CAR 10:0;O

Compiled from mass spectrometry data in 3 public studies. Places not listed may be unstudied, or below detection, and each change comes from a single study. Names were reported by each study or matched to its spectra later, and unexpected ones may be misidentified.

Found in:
- epididymal adipose tissue (Mus musculus): 1 study
- cerebral cortex (Mus musculus): 1 study
- liver (Mus musculus): 1 study
- skeletal muscle (Mus musculus): 1 study
- blood plasma (Rattus norvegicus): 1 study
- heart (Rattus norvegicus): 1 study

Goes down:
- heart of adult male F344 rats; 8 weeks of endurance training vs sedentary control: 1.5x (n=5)